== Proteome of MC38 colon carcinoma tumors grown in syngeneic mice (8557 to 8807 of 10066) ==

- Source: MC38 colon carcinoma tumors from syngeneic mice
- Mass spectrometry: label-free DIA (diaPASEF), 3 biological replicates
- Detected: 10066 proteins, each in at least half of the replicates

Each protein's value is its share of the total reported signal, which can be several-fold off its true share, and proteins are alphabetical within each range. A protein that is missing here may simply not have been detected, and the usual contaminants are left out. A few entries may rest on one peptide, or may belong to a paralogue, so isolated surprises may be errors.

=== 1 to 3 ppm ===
- Abl2 (Tyrosine-protein kinase ABL2) [Q4JIM5]
- Ace2 (Angiotensin-converting enzyme 2) [Q8R0I0]
- Acvr2a (Activin receptor type-2A) [P27038]
- Adam12 (Disintegrin and metalloproteinase domain-containing protein 12) [Q61824]
- Adgra2 (Adhesion G protein-coupled receptor A2) [Q91ZV8]
- Adra2a (Alpha-2A adrenergic receptor) [Q01338]
- Ago3 (Protein argonaute-3) [Q8CJF9]
- Amotl1 (Angiomotin-like protein 1) [Q9D4H4]
- Ankrd39 (Ankyrin repeat domain-containing protein 39) [Q9D2X0]
- Apba1 (Amyloid-beta A4 precursor protein-binding family A member 1) [B2RUJ5]
- Arhgap19 (Rho GTPase-activating protein 19) [Q8BRH3]
- Arhgap28 (Rho GTPase-activating protein 28) [Q8BN58]
- Arhgap31 (Rho GTPase-activating protein 31) [A6X8Z5]
- Arhgap42 (Rho GTPase-activating protein 42) [B2RQE8]
- Armcx2 (Armadillo repeat-containing X-linked protein 2) [Q6A058]
- Asnsd1 (Asparagine synthetase domain-containing protein 1) [Q8BFS9]
- Asrgl1 (Isoaspartyl peptidase/L-asparaginase) [Q8C0M9]
- Aste1 (Single-strand DNA endonuclease ASTE1) [Q8BIR2]
- B3gnt8 (UDP-GlcNAc:betaGal beta-1,3-N-acetylglucosaminyltransferase 8) [Q8R3I9]
- B4galt6 (Beta-1,4-galactosyltransferase 6) [Q9WVK5]
- Bbs2 (BBSome complex member BBS2) [Q9CWF6]
- Bcl2l2 (Bcl-2-like protein 2) [P70345]
- Bcl6 (B-cell lymphoma 6 protein homolog) [P41183]
- Bhlhe40 (Class E basic helix-loop-helix protein 40) [O35185]
- Bloc1s6 (Biogenesis of lysosome-related organelles complex 1 subunit 6) [Q9R0C0]
- Bmp1 (Bone morphogenetic protein 1) [P98063]
- Brwd3 (Bromodomain and WD repeat-containing protein 3) [A2AHJ4]
- C1qtnf5 (Complement C1q tumor necrosis factor-related protein 5) [Q8K479]
- C2 (Complement C2) [P21180]
- Cables2 (CDK5 and ABL1 enzyme substrate 2) [Q8K3M5]
- Ccdc126 (Coiled-coil domain-containing protein 126) [Q8BIS8]
- Ccnd2 (G1/S-specific cyclin-D2) [P30280]
- Ccnf (Cyclin-F) [P51944]
- Cct6b (T-complex protein 1 subunit zeta-2) [Q61390]
- Cdh11 (Cadherin-11) [P55288]
- Cdin1 (CDAN1-interacting nuclease 1) [Q3U4G0]
- Cdt1 (DNA replication factor Cdt1) [Q8R4E9]
- Clca1 (Calcium-activated chloride channel regulator 1) [Q9D7Z6]
- Clcn6 (H(+)/Cl(-) exchange transporter 6) [O35454]
- Cldn12 (Claudin-12) [Q9ET43]
- Clec11a (C-type lectin domain family 11 member A) [O88200]
- Clec16a (Protein CLEC16A) [Q80U30]
- Clec4e (C-type lectin domain family 4 member E) [Q9R0Q8]
- Cntrl (Centriolin) [A2AL36]
- Coa5 (Cytochrome c oxidase assembly factor 5) [Q99M07]
- Coq10b (Coenzyme Q-binding protein COQ10 homolog B, mitochondrial) [Q3THF9]
- Coq8a (Atypical kinase COQ8A, mitochondrial) [Q60936]
- Cpa3 (Mast cell carboxypeptidase A) [P15089]
- Cpeb4 (Cytoplasmic polyadenylation element-binding protein 4) [Q7TN98]
- Cpn1 (Carboxypeptidase N catalytic chain) [Q9JJN5]
- Crabp1 (Cellular retinoic acid-binding protein 1) [P62965]
- Creb5 (Cyclic AMP-responsive element-binding protein 5) [Q8K1L0]
- Crispld2 (Cysteine-rich secretory protein LCCL domain-containing 2) [Q8BZQ2]
- Crppa (D-ribitol-5-phosphate cytidylyltransferase) [Q5RJG7]
- Cstf2t (Cleavage stimulation factor subunit 2 tau variant) [Q8C7E9]
- Ctnnal1 (Alpha-catulin) [O88327]
- Custos (Protein CUSTOS) [Q3UY34]
- Cyp2j6 (Cytochrome P450 2J6) [O54750]
- Dapk1 (Death-associated protein kinase 1) [Q80YE7]
- Dcx (Neuronal migration protein doublecortin) [O88809]
- Dennd5b (DENN domain-containing protein 5B) [A2RSQ0]
- Derpc (Decreased expression in renal and prostate cancer protein) [P0CG14]
- Det1 (DET1 homolog) [Q9D0A0]
- Dgcr6 (Protein DGCR6) [O35347]
- Dmwd (Dystrophia myotonica WD repeat-containing protein) [Q08274]
- Dpy19l3 (Protein C-mannosyl-transferase DPY19L3) [Q71B07]
- Dram1 (DNA damage-regulated autophagy modulator protein 1) [Q9DC58]
- E2f3 (Transcription factor E2F3) [O35261]
- Elf1 (ETS-related transcription factor Elf-1) [Q60775]
- Elovl6 (Very long chain fatty acid elongase 6) [Q920L5]
- Epb41l4a (Band 4.1-like protein 4A) [P52963]
- Esrra (Steroid hormone receptor ERR1) [O08580]
- Eurl (Protein EURL homolog) [Q9D7G4]
- Evpl (Envoplakin) [Q9D952]
- Fam135a (Protein FAM135A) [Q6NS59]
- Fap (Prolyl endopeptidase FAP) [P97321]
- Fbxo10 (F-box only protein 10) [Q7TQF2]
- Fhl1 (Four and a half LIM domains protein 1) [P97447]
- Fignl1 (Fidgetin-like protein 1) [Q8BPY9]
- Foxg1 (Forkhead box protein G1) [Q60987]
- Fundc1 (FUN14 domain-containing protein 1) [Q9DB70]
- Gab1 (GRB2-associated-binding protein 1) [Q9QYY0]
- Gas2l1 (GAS2-like protein 1) [Q8JZP9]
- Gp9 (Platelet glycoprotein IX) [O88186]
- Gpank1 (G patch domain and ankyrin repeat-containing protein 1) [Q61858]
- Greb1l (GREB1-like protein) [B9EJV3]
- Gtse1 (G2 and S phase-expressed protein 1) [Q8R080]
- Gucy1b1 (Guanylate cyclase soluble subunit beta-1) [O54865]
- Hdac4 (Histone deacetylase 4) [Q6NZM9]
- Herc6 (E3 ISG15--protein ligase Herc6) [F2Z461]
- Hgf (Hepatocyte growth factor) [Q08048]
- Hlcs (Biotin--protein ligase) [Q920N2]
- Hmcn2 (Hemicentin-2) [A2AJ76]
- Hmgn5 (High mobility group nucleosome-binding domain-containing protein 5) [Q9JL35]
- Hnf1a (Hepatocyte nuclear factor 1-alpha) [P22361]
- Homer1 (Homer protein homolog 1) [Q9Z2Y3]
- Hoxd8 (Homeobox protein Hox-D8) [P23463]
- Idnk (Probable gluconokinase) [Q8R0J8]
- Ids (Iduronate 2-sulfatase) [Q08890]
- Ifi44 (Interferon-induced protein 44) [Q8BV66]
- Igkv9-120 (Immunoglobulin kappa chain variable 9-120) [P01639]
- Ikzf5 (Zinc finger protein Pegasus) [Q8BU00]
- Ing3 (Inhibitor of growth protein 3) [Q8VEK6]
- Inpp4b (Type II inositol 3,4-bisphosphate 4-phosphatase) [Q6P1Y8]
- Ip6k1 (Inositol hexakisphosphate kinase 1) [Q6PD10]
- Irf2 (Interferon regulatory factor 2) [P23906]
- Itih5 (Inter-alpha-trypsin inhibitor heavy chain H5) [Q8BJD1]
- Jade3 (Protein Jade-3) [Q6IE82]
- Jpt1 (Jupiter microtubule associated homolog 1) [P97825]
- Kat2b (Histone acetyltransferase KAT2B) [Q9JHD1]
- Kdm8 (Bifunctional peptidase and arginyl-hydroxylase JMJD5) [Q9CXT6]
- Khnyn (Protein KHNYN) [Q80U38]
- Kif14 (Kinesin-like protein KIF14) [L0N7N1]
- Kif18b (Kinesin-like protein KIF18B) [Q6PFD6]
- Kif26b (Kinesin-like protein KIF26B) [Q7TNC6]
- Klf3 (Krueppel-like factor 3) [Q60980]
- Klhl18 (Kelch-like protein 18) [E9Q4F2]
- Leng1 (Leukocyte receptor cluster member 1 homolog) [Q9DB98]
- Lifr (Leukemia inhibitory factor receptor) [P42703]
- Lin52 (Protein lin-52 homolog) [Q8CD94]
- Lnx2 (Ligand of Numb protein X 2) [Q91XL2]
- Lpin2 (Phosphatidate phosphatase LPIN2) [Q99PI5]
- Lpl (Lipoprotein lipase) [P11152]
- Lrif1 (Ligand-dependent nuclear receptor-interacting factor 1) [Q8CDD9]
- Lrp12 (Low-density lipoprotein receptor-related protein 12) [Q8BUJ9]
- Lrp6 (Low-density lipoprotein receptor-related protein 6) [O88572]
- Lsm14b (Protein LSM14 homolog B) [Q8CGC4]
- Lyrm1 (LYR motif-containing protein 1) [Q9CQB7]
- Maf1 (Repressor of RNA polymerase III transcription MAF1 homolog) [Q9D0U6]
- Maob (Amine oxidase [flavin-containing] B) [Q8BW75]
- Map3k6 (Mitogen-activated protein kinase kinase kinase 6) [Q9WTR2]
- Map4k1 (Mitogen-activated protein kinase kinase kinase kinase 1) [P70218]
- Map7d3 (MAP7 domain-containing protein 3) [A2AEY4]
- Mapk8ip3 (C-Jun-amino-terminal kinase-interacting protein 3) [Q9ESN9]
- Megf6 (Multiple epidermal growth factor-like domains protein 6) [Q80V70]
- Mex3b (RNA-binding protein MEX3B) [Q69Z36]
- Mex3c (RNA-binding E3 ubiquitin-protein ligase MEX3C) [Q05A36]
- Miga1 (Mitoguardin 1) [Q4QQM5]
- Milr1 (Allergin-1) [Q3TB92]
- Mocos (Molybdenum cofactor sulfurase) [Q14CH1]
- Mrgpre (Mas-related G-protein coupled receptor member E) [Q91ZB7]
- Mrs2 (Magnesium transporter MRS2 homolog, mitochondrial) [Q5NCE8]
- Mterf2 (Transcription termination factor 2, mitochondrial) [Q8BKY8]
- Mtf1 (Metal regulatory transcription factor 1) [Q07243]
- Mutyh (Adenine DNA glycosylase) [Q99P21]
- Naa80 (N-alpha-acetyltransferase 80) [Q9R123]
- Negr1 (Neuronal growth regulator 1) [Q80Z24]
- Nek1 (Serine/threonine-protein kinase Nek1) [P51954]
- Nfkbil1 (NF-kappa-B inhibitor-like protein 1) [O88995]
- Nmnat3 (Nicotinamide/nicotinic acid mononucleotide adenylyltransferase 3) [Q99JR6]
- Nod1 (Nucleotide-binding oligomerization domain-containing protein 1) [Q8BHB0]
- Nphp3 (Nephrocystin-3) [Q7TNH6]
- Nufip1 (FMR1-interacting protein NUFIP1) [Q9QXX8]
- Nus1 (Dehydrodolichyl diphosphate synthase complex subunit Nus1) [Q99LJ8]
- Odc1 (Ornithine decarboxylase) [P00860]
- Orai2 (Protein orai-2) [Q8BH10]
- P01741 (Ig heavy chain V region)
- P01878 (Ig alpha chain C region)
- P18525 (Ig heavy chain V region 5-84)
- P2rx6 (P2X purinoceptor 6) [O54803]
- Padi1 (Protein-arginine deiminase type-1) [Q9Z185]
- Pank1 (Pantothenate kinase 1) [Q8K4K6]
- Paqr4 (Progestin and adipoQ receptor family member 4) [Q9JJE4]
- Pbxip1 (Pre-B-cell leukemia transcription factor-interacting protein 1) [Q3TVI8]
- Pcnx3 (Pecanex-like protein 3) [Q8VI59]
- Pglyrp2 (N-acetylmuramoyl-L-alanine amidase) [Q8VCS0]
- Phc1 (Polyhomeotic-like protein 1) [Q64028]
- Phkg2 (Phosphorylase b kinase gamma catalytic chain, liver/testis isoform) [Q9DB30]
- Pinx1 (PIN2/TERF1-interacting telomerase inhibitor 1) [Q9CZX5]
- Pkig (cAMP-dependent protein kinase inhibitor gamma) [O70139]
- Pknox1 (Homeobox protein PKNOX1) [O70477]
- Pkp3 (Plakophilin-3) [Q9QY23]
- Pla2g6 (85/88 kDa calcium-independent phospholipase A2) [P97819]
- Plcd3 (1-phosphatidylinositol 4,5-bisphosphate phosphodiesterase delta-3) [Q8K2J0]
- Ppip5k1 (Inositol hexakisphosphate and diphosphoinositol-pentakisphosphate kinase 1) [A2ARP1]
- Prkrip1 (PRKR-interacting protein 1) [Q9CWV6]
- Prodh (Proline dehydrogenase 1, mitochondrial) [Q9WU79]
- Prr12 (Proline-rich protein 12) [E9PYL2]
- Prr3 (Proline-rich protein 3) [Q811B5]
- Psen2 (Presenilin-2) [Q61144]
- Ptprs (Receptor-type tyrosine-protein phosphatase S) [B0V2N1]
- Q3U595 (Synaptic plasticity regulator PANTS)
- Q91WD4 (UPF0415 protein C7orf25 homolog)
- Rab11a (Ras-related protein Rab-11A) [P62492]
- Rab19 (Ras-related protein Rab-19) [P35294]
- Rad51d (DNA repair protein RAD51 homolog 4) [O55230]
- Rbm4b (RNA-binding protein 4B) [Q8VE92]
- Rcor2 (REST corepressor 2) [Q8C796]
- Rell1 (RELT-like protein 1) [Q8K2J7]
- Relt (Tumor necrosis factor receptor superfamily member 19L) [Q8BX43]
- Rnf135 (E3 ubiquitin-protein ligase RNF135) [Q9CWS1]
- Rnf166 (E3 ubiquitin-protein ligase RNF166) [Q3U9F6]
- Rnf168 (E3 ubiquitin-protein ligase RNF168) [Q80XJ2]
- Rnf19b (E3 ubiquitin-protein ligase RNF19B) [A2A7Q9]
- Rxra (Retinoic acid receptor RXR-alpha) [P28700]
- Samtor (S-adenosylmethionine sensor upstream of mTORC1) [Q8BXK4]
- Sass6 (Spindle assembly abnormal protein 6 homolog) [Q80UK7]
- Sgms2 (Phosphatidylcholine:ceramide cholinephosphotransferase 2) [Q9D4B1]
- Sh3d19 (SH3 domain-containing protein 19) [Q91X43]
- Shb (SH2 domain-containing adapter protein B) [Q6PD21]
- Siva1 (Apoptosis regulatory protein Siva) [O54926]
- Ska1 (SKA complex subunit 1) [Q9CPV1]
- Slc16a13 (Monocarboxylate transporter 13) [Q8CE94]
- Slc35c2 (Solute carrier family 35 member C2) [Q8VCX2]
- Slc40a1 (Ferroportin) [Q9JHI9]
- Slc66a1 (Lysosomal amino acid transporter 1 homolog) [Q8C4N4]
- Smox (Spermine oxidase) [Q99K82]
- Smyd4 (Protein-lysine N-methyltransferase SMYD4) [Q8BTK5]
- Snapc3 (snRNA-activating protein complex subunit 3) [Q9D2C9]
- Snn (Stannin) [P61807]
- Sod3 (Extracellular superoxide dismutase [Cu-Zn]) [O09164]
- Spop (Speckle-type POZ protein) [Q6ZWS8]
- Spry2 (Protein sprouty homolog 2) [Q9QXV8]
- Stat4 (Signal transducer and activator of transcription 4) [P42228]
- Styx (Serine/threonine/tyrosine-interacting protein) [Q60969]
- Susd2 (Sushi domain-containing protein 2) [Q9DBX3]
- Swt1 (Transcriptional protein SWT1) [Q9DBQ9]
- Synm (Synemin) [Q70IV5]
- Taf1b (TATA box-binding protein-associated factor RNA polymerase I subunit B) [P97358]
- Talpid3 (Protein TALPID3) [E9PV87]
- Tbc1d14 (TBC1 domain family member 14) [Q8CGA2]
- Tcp11l1 (T-complex protein 11-like protein 1) [Q8BTG3]
- Thbd (Thrombomodulin) [P15306]
- Tmem47 (Transmembrane protein 47) [Q9JJG6]
- Tnks2 (Poly [ADP-ribose] polymerase tankyrase-2) [Q3UES3]
- Top3a (DNA topoisomerase 3-alpha) [O70157]
- Trem2 (Triggering receptor expressed on myeloid cells 2) [Q99NH8]
- Trim37 (E3 ubiquitin-protein ligase TRIM37) [Q6PCX9]
- Trpt1 (tRNA 2'-phosphotransferase 1) [Q8K3A2]
- Ttc8 (Tetratricopeptide repeat protein 8) [Q8VD72]
- Twist2 (Twist-related protein 2) [Q9D030]
- Ube3d (E3 ubiquitin-protein ligase E3D) [Q8BX13]
- Uchl1 (Ubiquitin carboxyl-terminal hydrolase isozyme L1) [Q9R0P9]
- Uqcc6 (Ubiquinol-cytochrome c reductase complex assembly factor 6) [Q8BTC1]
- Uri1 (Unconventional prefoldin RPB5 interactor) [Q3TLD5]
- Wasf1 (Actin-binding protein WASF1) [Q8R5H6]
- Wipf2 (WAS/WASL-interacting protein family member 2) [Q6PEV3]
- Yaf2 (YY1-associated factor 2) [Q99LW6]
- Zbtb14 (Zinc finger and BTB domain-containing protein 14) [Q08376]
- Zbtb43 (Zinc finger and BTB domain-containing protein 43) [Q9DAI4]
- Zbtb44 (Zinc finger and BTB domain-containing protein 44) [Q8R0A2]
- Zc2hc1a (Zinc finger C2HC domain-containing protein 1A) [Q8BJH1]
- Zdhhc24 (Probable palmitoyltransferase ZDHHC24) [Q6IR37]
- Zfp57 (Zinc finger protein 57) [Q8C6P8]
- Zkscan1 (Zinc finger protein with KRAB and SCAN domains 1) [Q8BGS3]
- Znf250 (Zinc finger protein 250) [Q7TNU6]
- Znf512 (Zinc finger protein 512) [Q69Z99]
- Znf574 (Zinc finger protein 574) [Q8BY46]
- Znf652 (Zinc finger protein 652) [Q5DU09]
- Znf672 (Zinc finger protein 672) [Q99LH4]
- Znhit1 (Zinc finger HIT domain-containing protein 1) [Q8R331]